## TOMM34 Translocase of outer mitochondrial membrane 34 in Equus caballus

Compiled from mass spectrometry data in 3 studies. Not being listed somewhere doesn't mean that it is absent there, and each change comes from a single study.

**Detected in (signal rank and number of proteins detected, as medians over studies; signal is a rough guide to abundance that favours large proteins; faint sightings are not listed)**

- articular cartilage	#740 of 3000 (1 study)
- superficial digital flexor tendon	#2200 of 4600 (1 study)
- deep digital flexor tendon	#2200 of 3900 (1 study)
- common digital extensor tendon	#2300 of 3800 (1 study)
- right ventricle	#3200 of 4600 (1 study)
- left ventricle	#3200 of 4500 (1 study)